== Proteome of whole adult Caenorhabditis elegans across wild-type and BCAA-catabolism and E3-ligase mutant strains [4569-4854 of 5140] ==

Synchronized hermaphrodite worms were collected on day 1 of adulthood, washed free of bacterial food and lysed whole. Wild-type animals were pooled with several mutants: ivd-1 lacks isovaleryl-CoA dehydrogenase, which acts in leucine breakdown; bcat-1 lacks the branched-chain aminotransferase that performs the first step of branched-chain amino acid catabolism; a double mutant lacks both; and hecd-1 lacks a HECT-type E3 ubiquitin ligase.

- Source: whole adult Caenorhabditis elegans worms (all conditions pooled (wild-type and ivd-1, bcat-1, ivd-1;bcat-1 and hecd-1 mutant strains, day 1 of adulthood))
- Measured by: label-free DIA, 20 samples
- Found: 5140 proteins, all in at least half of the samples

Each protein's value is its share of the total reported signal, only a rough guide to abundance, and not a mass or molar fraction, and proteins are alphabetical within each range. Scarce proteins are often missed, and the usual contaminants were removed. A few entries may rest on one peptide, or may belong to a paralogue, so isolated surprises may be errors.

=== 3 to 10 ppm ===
gene name	accession	protein name
aakg-1	A0A1I6CM85	AMP-Activated protein Kinase Gamma subunit
aat-3	O17395	Amino Acid Transporter
acbp-5	Q9XVJ0	Acyl-Coenzyme A Binding Protein
acp-2	Q19461	ACid Phosphatase family
aex-6	G5EBS5	small monomeric GTPase
apb-3	O45718	AP-3 complex subunit beta
apd-3	O16637	AP-3 complex subunit delta
arl-3	O45379	ADP-ribosylation factor-like protein 3
aspm-1	O17666	Calponin-homology (CH) domain-containing protein
atg-16.2	Q09406	Autophagic-related protein 16.2
attf-6	Q9XW25	AT hook Transcription Factor family
atx-3	O17850	Ataxin-3 homolog
B0035.13	Q17437	Fungal lipase-type domain-containing protein
B0228.7	Q09438	S-methyl-5'-thioadenosine phosphorylase
B0261.7	O01442	Zf-tcix domain-containing protein
B0464.9	Q9BIB3	Probable protein phosphatase methylesterase 1
bath-40	Q9NF14	BTB and MATH domain-containing protein 40
bir-1	G5EFA2	Chromosomal passenger complex protein bir-1
bmy-1	Q8IG33	Boca/MESD chaperone for YWTD beta-propeller-EGF
C03C11.1	Q9XVT6	Collagen triple helix repeat protein
C23G10.7	Q45EK7	Probable tRNA (uracil-O(2)-)-methyltransferase
C30B5.4	Q18318	RRM domain-containing protein
C31H2.4	Q18347	Putative protein C31H2.4
C33G3.4	Q93324	Probable beta-mannosidase
C33G8.4	Q18399	Inhibitor_I29 domain-containing protein
C34C12.7	Q09271	Uncharacterized protein C34C12.7
C34D4.4	Q18449	Uncharacterized Golgi apparatus membrane protein-like protein C34D4.4
C34H4.2	O45143	CUB_2 domain-containing protein
C35A11.4	O16547	Major facilitator superfamily (MFS) profile domain-containing protein
C38H2.2	Q18515	Glycoprotein-N-acetylgalactosamine 3-beta-galactosyltransferase 1
C44H4.4	G5EE16	Chorein N-terminal domain-containing protein
C49A9.5	O44151	Uncharacterized protein
C53A5.6	D5MCU1	RING-type domain-containing protein
C54D10.3	Q18827	ShKT domain-containing protein
cbp-1	P34545	Protein cbp-1
cdc-48.3	Q21222	ATPase family protein 2 homolog
cdgs-1	P53439	Phosphatidate cytidylyltransferase
ced-7	P34358	ABC transporter ced-7
CELE_D1007.5	O01870	TMEM (Human TransMEMbrane protein) homolog
CELE_D2063.1	Q9UAT1	alcohol dehydrogenase
CELE_DY3.8	G5EGC1	SWEET sugar transporter
CELE_F09F7.6	Q19276	Ferritin
CELE_F10D7.2	Q19296	Major facilitator superfamily (MFS) profile domain-containing protein
CELE_F13D11.4	Q19391	NAD-dependent epimerase/dehydratase domain-containing protein
CELE_F13E9.1	K8F807	PX domain-containing protein
CELE_F13H8.11	Q95QL1	Lipase_GDSL domain-containing protein
CELE_F17C11.12	G5EBT8	Major facilitator superfamily (MFS) profile domain-containing protein
CELE_F17C11.7	Q19518	Phosphatidylinositol glycan, class T
CELE_F21C10.10	Q19660	3-hydroxyacyl-CoA dehydrogenase NAD binding domain-containing protein
CELE_F25E2.3	Q19781	Acyl-CoA thioesterase II
CELE_F26E4.4	P90847	DNA-directed RNA polymerase III subunit RPC4
CELE_F32D8.4	Q19965	PIH1 N-terminal domain-containing protein
CELE_F33G12.7	Q2V4S9	Uncharacterized protein
CELE_F35C11.5	Q20022	Phospholipase A2
CELE_F40G9.5	C0Z1Y6	Uncharacterized protein
CELE_F45G2.7	O62249	COMM domain-containing protein
CELE_F46F11.7	P91307	Tenascin
CELE_F49E8.7	H2KZY3	BACK domain-containing protein
CELE_F54D8.6	Q8MQ25	C2H2-type domain-containing protein
CELE_F54E12.2	G5EEW5	Transcription termination factor 2
CELE_F55B11.4	O17890	UPAR/Ly6 domain-containing protein
CELE_F59A3.12	P91357	MIF4G domain-containing protein
CELE_H11E01.3	O61802	Uncharacterized protein
CELE_H21P03.2	Q9XTV3	Non-structural maintenance of chromosomes element 4
CELE_H28G03.1	H2L0D0	RRM domain-containing protein
CELE_K04A8.1	Q94259	Methyltransf_11 domain-containing protein
CELE_K04F1.9	A0A0K3ASN8	Colanic acid biosynthesis protein
CELE_K09H9.2	O44992	Sister chromatid cohesion protein DCC1
CELE_M05B5.4	Q21515	PhosphoLipase A2 Group
CELE_M70.3	H2KZ85	Domain of unknown function WSN domain-containing protein
CELE_R03G8.6	Q9XVV9	Aminopeptidase
CELE_R05D11.9	Q95ZR2	Sphingomyelin phosphodiesterase 4
CELE_R07E5.11	Q21822	Intraflagellar transport protein 46 homolog
CELE_R09F10.8	Q23031	DOMON domain-containing protein
CELE_R13A5.9	Q95Y88	Major facilitator superfamily associated domain-containing protein
CELE_T09F3.2	G5EEG6	Carrier protein (C2)
CELE_T10B10.3	Q22368	RUN domain-containing protein
CELE_T18D3.1	Q22540	WD repeat-containing protein 89
CELE_T19B4.5	P91453	Uncharacterized protein
CELE_T23B3.2	P91491	Plasma membrane proteolipid 3
CELE_T25G12.6	Q22783	VWFA domain-containing protein
CELE_T25G3.1	Q22790	DUF4604 domain-containing protein
CELE_T26A8.1	Q22806	Permeability-Determining Transcription Factor
CELE_T27A3.7	P91501	Phorbol-ester/DAG-type domain-containing protein
CELE_W03D8.8	O45003	BAAT/acyl-CoA thioester hydrolase protein
CELE_W04A4.5	O18167	INTegrator complex Subunit homolog
CELE_Y108G3AL.2	Q95Y35	Pre-mRNA-splicing factor 38
CELE_Y110A7A.15	H2KZ41	Similarity
CELE_Y119D3B.12	H2L0S8	LUC7 related splicing factor homolog
CELE_Y14H12B.2	Q9TYP8	SPK domain-containing protein
CELE_Y38C1AA.14	D6RYE0	Cytochrome Oxidase Assembly subunits
CELE_Y38F2AR.3	I2HAE1	Complex I assembly factor TIMMDC1, mitochondrial
CELE_Y39E4B.10	Q9U2K2	Uncharacterized protein
CELE_Y40B1A.3	B5WWM0	WW domain-containing protein
CELE_Y43F4B.9	G5EBG2	methylated diphthine methylhydrolase
CELE_Y45F10D.6	O62476	Abnormal cell migration protein 18-like fibronectin type I domain-containing protein
CELE_Y46D2A.2	Q9N4X1	CUB_2 domain-containing protein
CELE_Y49E10.29	A3FPL3	Prion-like-(Q/N-rich)-domain-bearing protein
CELE_Y50D7A.3	Q9N3L4	phosphorylase kinase
CELE_Y53C10A.6	A5HWA4	Uncharacterized protein
CELE_Y53F4B.21	Q9NA99	HEPN_LA2681 domain-containing protein
CELE_Y66A7A.7	G5EDQ7	IMV envelope protein
CELE_Y69A2AR.19	Q95XJ2	Protein-tyrosine-phosphatase
CELE_Y6B3B.9	Q9U1T1	C2H2-type domain-containing protein
CELE_Y70G10A.3	Q9XWC5	Solute carrier organic anion transporter family member
CELE_Y73F8A.24	D3NQB3	General transcription factor IIH subunit 4
CELE_Y75B7AR.1	Q9N2X6	DUF148 domain-containing protein
CELE_ZK1248.19	Q7JPD8	Beta-catenin-interacting ICAT domain-containing protein
CELE_ZK154.1	Q94312	Apple domain-containing protein
CELE_ZK973.9	Q9N4L9	SS18 N-terminal domain-containing protein
chaf-1	Q9U380	CHromatin Assembly Factor
clec-10	O16660	C-type LECtin
clec-180	Q19970	C-type lectin domain-containing protein 180
clec-52	Q17452	C-type LECtin
cpr-3	P43507	Cathepsin B-like cysteine proteinase 3
crh-1	Q9U2I0	CREB homolog crh-1
ctn-1	G8JYB2	Alpha-catulin
ctsa-4.1	Q09991	Serine carboxypeptidase ctsa-4.1
cul-5	Q23639	Cullin-5
cyk-4	Q9XUS9	CYtoKinesis defect
cyp-13A2	Q27518	Putative cytochrome P450 CYP13A2
cyp-33c5	A0A0K3AUW1	CYtochrome P450 family
cyp-33e2	Q27499	CYtochrome P450 family
cyp-34a8	O44658	CYtochrome P450 family
dct-6	Q09313	Protein dct-6
dec-7	P34501	Defecation cycle abnormal dec-7
dhs-15	Q9N5G1	DeHydrogenases, Short chain
dpy-13	P17657	Cuticle collagen dpy-13
dpy-26	G5EGE9	Condensin complex subunit dpy-26
dpy-31	P98060	Zinc metalloproteinase dpy-31
drh-1	G5EDI8	Dicer Related Helicase
dsbn-1	Q9XWQ1	Dysbindin protein homolog
dve-1	Q86MI0	Homeobox protein dve-1
dys-1	Q9TW65	Dystrophin-1
ech-3	Q20376	Enoyl-CoA Hydratase
ech-8	O17761	Enoyl-CoA Hydratase
efl-1	G5EF11	E2F-like (Mammalian transcription factor)
elks-1	O44490	Mammalian ELKS/CAST/ERC/Rab6 interacting protein homolog
epg-4	Q20123	Ectopic P granules protein 4
ergo-1	O61931	Piwi-like protein ergo-1
esyt-2	O76835	Extended SYnapTotagmin homolog
etc-1	O17736	E3 ubiquitin-protein ligase etc-1
exoc-7	P91149	EXOCyst component
F13B12.1	Q19375	IWS1-like protein
F54F2.9	P34454	Uncharacterized protein F54F2.9
fbxa-101	G5EDX9	F-box A protein
fbxa-51	Q9TZ19	F-box A protein
fem-1	P17221	Sex-determining protein fem-1
flp-33	Q86G91	FMRF-Like Peptide
fos-1	G5ECG2	Transcription factor fos-1
frl-1	Q9BL72	FRL (Formin Related gene in Leukocytes) homolog
fut-6	G5EEE1	Alpha-(1,3)-fucosyltransferase fut-6
gbh-1	Q19000	Probable gamma-butyrobetaine dioxygenase
gck-4	O17566	Germinal Center Kinase family
gex-3	P55163	Membrane-associated protein gex-3
gfl-1	Q21501	YEATS domain-containing protein
gfrp-1	D6RYD9	GTP cyclohydrolase I Feedback Regulatory Protein homolog
gip-1	O61208	Gamma-tubulin complex component
gkow-1	Q21924	G-patch domain and KOW motifs-containing protein homolog 1
glh-3	O01836	ATP-dependent RNA helicase glh-3
gpr-2/gpr-1	Q03569	G-protein regulator 2
grd-13	Q7Z2A9	GRounDhog (Hedgehog-like family)
grl-15	Q9XW83	GRound-Like (Grd related)
hda-3	G5ECH0	Histone deacetylase
hgap-2	A0A1I6CM55	Heterodimeric GTPase Activating Protein subunit
hira-1	Q09589	Protein HIRA
hmgr-1	Q19207	3-hydroxy-3-methylglutaryl coenzyme A reductase
hpo-3	A0A131MBA2	Chitin synthase
immp-1	Q9XVD2	Inner Mitochondrial Membrane Protease
inx-3	Q19746	Innexin-3
kbp-2	Q8MNT1	KNL (Kinetochore null) Binding Protein
klp-19	O45935	Kinesin-like protein klp-19
knl-1	P34278	Outer kinetochore KNL1 complex subunit knl-1
lact-4	Q21523	Beta-LACTamase domain containing
lep-2	Q9N373	E3 ubiquitin-protein ligase makorin
lin-13	Q11107	Zinc finger protein lin-13
lin-35	G5EDT1	Retinoblastoma-like protein homolog lin-35
lon-1	Q09566	Protein lon-1
lron-3	Q93177	ELRR (Extracellular Leucine-Rich Repeat) ONly
lsy-22	A7LPI4	STI1 domain-containing protein
lsy-27	O45526	Zinc finger protein lsy-27
maea-1	O18188	MAEA (MAcrophage Erythroblast Attacher protein) homolog
mans-3	Q22120	alpha-1,2-Mannosidase
math-20	O76558	MATH (Meprin-associated Traf homology) domain containing
mdf-2	Q9NGT3	MAD (Yeast Mitosis arrest DeFicient) related
mdt-4	Q23523	Mediator of RNA polymerase II transcription subunit 4
mel-46	G5ED26	ATP-dependent RNA helicase
mig-10	P34400	Abnormal cell migration protein 10
mig-22	P45895	Chondroitin sulfate synthase mig-22
mlc-6	Q21201	Myosin Light Chain
mog-4	O45244	Probable pre-mRNA-splicing factor ATP-dependent RNA helicase mog-4
mon-2	Q19338	Monensin-resistant homolog 2
mre-11	Q23255	Double-strand break repair protein mre-11
mtm-1	Q9N589	Phosphatidylinositol-3,5-bisphosphate 3-phosphatase mtm-1
mtm-3	Q22712	Phosphatidylinositol-3,5-bisphosphate 3-phosphatase MTMR3
nep-2	O44857	Neprilysin-2
nhr-1	Q21878	Nuclear hormone receptor family member nhr-1
nkcc-1	G5EEQ4	Na-K-Cl Cotransporter homolog
oaz-1	Q9NHZ6	Ornithine decarboxylase antizyme
ogt-1	O18158	UDP-N-acetylglucosamine--peptide N-acetylglucosaminyltransferase
ooc-5	Q95NU5	Torsin-like protein
orc-5	Q23249	ORC (Origin Recognition Complex) subunit
paqr-1	Q94177	Progestin and adipoQ receptor-like protein 1
pde-12	O18005	PhosphoDiEsterase
pgp-3	P34713	Multidrug resistance protein pgp-3
pig-1	U4PR86	Maternal embryonic leucine zipper kinase
pqn-89	Q9N2X8	Prion-like-(Q/N-rich)-domain-bearing protein
pri-1	P34471	DNA primase small subunit
pri-2	O02334	DNA primase large subunit
prp-40	P34600	WW domain-containing protein ZK1098.1
prx-11	O62103	PeRoXisome assembly factor
psf-2	O62193	Probable DNA replication complex GINS protein PSF2
ptc-1	Q09614	Protein patched homolog 1
ptrn-1	U4PAZ9	Patronin (microtubule-binding protein) homolog
pxn-2	G5EG78	Peroxidasin homolog pxn-2
R10E11.5	P34549	Uncharacterized protein R10E11.5
rars-2	Q18316	Arginyl(R) Amino-acyl tRNA Synthetase
ras-1	G5EBK8	GTP binding protein
rbc-2	Q9BL05	RaBConnectin related
rbm-5	Q9BIC2	RNA Binding Motif protein homolog
rbpl-1	O62235	Retinoblastoma Binding Protein Like
reps-1	Q8MYM6	REPS (RalBP1-associated Eps domain-containing protein) homolog
rom-1	Q19821	Rhomboid-related protein 1
rpap-2	P30641	Putative RNA polymerase II subunit B1 CTD phosphatase rpap-2
rsd-2	E1B6W0	RSD-2 domain-containing protein
rsr-1	O62185	SR protein related
scc-2	Q95XZ5	Nipped-B-like protein scc-2
sec-15	Q18286	Exocyst complex component 6
sec-3	Q20678	Exocyst complex component 1
seld-1	O62461	Probable selenide, water dikinase
set-14	Q09415	SET domain-containing protein 14
sig-7	G5EEW6	Peptidyl-prolyl cis-trans isomerase sig-7
skat-1	P34479	Probable amino acid transporter skat-1
skr-17	G5EGN7	Skp1-related protein
skr-18	Q8WSN2	SKp1 Related (Ubiquitin ligase complex component)
slc-25a46	Q9U2J0	SLC (SoLute Carrier) homolog
smc-5	Q18237	Structural maintenance of chromosomes protein 5
smg-4	Q20445	Suppressor with Morphological effect on Genitalia
smu-2	Q9N4U5	Smu-2 suppressor of mec-8 and unc-52 protein
snf-11	G5EF43	Transporter
sor-1	P34619	Sop-2-related protein 1
spe-48	Q8WTK0	UBA domain-containing protein
sqv-1	G5EF65	SQuashed Vulva
srdf-3	Q17428	Polyprenal reductase
ssl-1	Q9NEL2	Helicase ssl-1
stau-1	Q94239	STAUfen (DsRNA binding protein) homolog
sumv-1	P46582	Protein sumv-1
swan-2	Q93759	Seven WD repeats, AN11 family
syp-4	Q9N5K3	Synaptonemal complex protein 4
syx-16	Q9TY08	t-SNARE coiled-coil homology domain-containing protein
tag-307	Q95PW5	ApaG domain-containing protein
tag-343	Q1XFY2	RNA polymerase II-associated factor 1 homolog
tag-76	P34681	Putative protein tag-76
tbc-17	Q9U2D8	TBC (Tre-2/Bub2/Cdc16) domain family
TFIIE-alpha	G5EG49	TFIIE-alpha protein
tftc-3	Q95PV7	Transcription Factor ThreeC subunit (GTF3C homolog)
tftc-5	Q22093	Transcription Factor ThreeC subunit (GTF3C homolog)
thoc-1	Q9N5E3	THO Complex (Transcription factor/nuclear export) subunit
timm-17B.1	O44477	Probable mitochondrial import inner membrane translocase subunit tim-17B.1
toc-1	Q23281	Similar to Transporter Of divalent Cations
tofu-2	Q19614	Schlafen-like protein 2
tpst-1	O77081	Protein-tyrosine sulfotransferase A
trpa-1	Q18297	Transient receptor potential cation channel subfamily A member 1 homolog
tsr-1	O17244	Transporter of SR proteins
ttll-5	E9P886	Tubulin polyglutamylase ttll-5
ttr-37	O16586	TransThyretin-Related family domain
tyr-2	Q9XUS8	TYRosinase
ubc-25	Q93571	Ubiquitin-conjugating enzyme E2 25
ubr-4	A0A0S4XR36	UBR E3 ubiquitin ligase homolog
unc-68	I2HAA7	Ryanodine receptor
unc-69	A7LPF8	Short coiled-coil protein homolog
vab-19	G5EDN8	ANK_REP_REGION domain-containing protein
vars-1	Q23360	Valyl Amino-acyl tRNA Synthetase
vha-4	G5EDB8	V-type proton ATPase 21 kDa proteolipid subunit c''
vps-16	Q11182	Vacuolar protein sorting-associated protein 16 homolog
vps-18	Q23194	Vacuolar protein sorting-associated protein 18 homolog
wars-2	P46579	Tryptophan--tRNA ligase, mitochondrial
wrb-1	G4S708	WRB (Human W(Tryptophan)-Rich Basic nuclear protein) homolog
xnp-1	Q9U7E0	Transcriptional regulator ATRX homolog
xpa-1	Q21302	XPA (Xeroderma pigmentosum comp grp A) related
Y17G7B.18	Q9U2R0	Probable RNA methyltransferase Y17G7B.18
Y18D10A.3	Q9XW15	NAD(P)H-hydrate epimerase
Y73F4A.2	Q9XWC3	DOMON domain-containing protein Y73F4A.2
ZC373.5	Q23261	Probable methylthioribulose-1-phosphate dehydratase
ZK1236.1	P34617	Translation factor GUF1 homolog, mitochondrial
znfx-1	E9P860	NFX1-type zinc finger-containing protein 1 homolog